Leucine rich repeat containing 57 (LRRC57), Macaca fascicularis

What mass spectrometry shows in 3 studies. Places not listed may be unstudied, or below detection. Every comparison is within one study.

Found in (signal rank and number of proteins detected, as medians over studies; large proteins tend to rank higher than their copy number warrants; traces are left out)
- sperm — #550 of 1500 (1 study)
- spinal cord — #1400 of 5200 (1 study)
- cerebral cortex — #1400 of 5300 (1 study)

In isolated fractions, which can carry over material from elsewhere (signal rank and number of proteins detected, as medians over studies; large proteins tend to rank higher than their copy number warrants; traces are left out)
- cerebral cortex, synaptosomes — #910 of 7900 (1 study)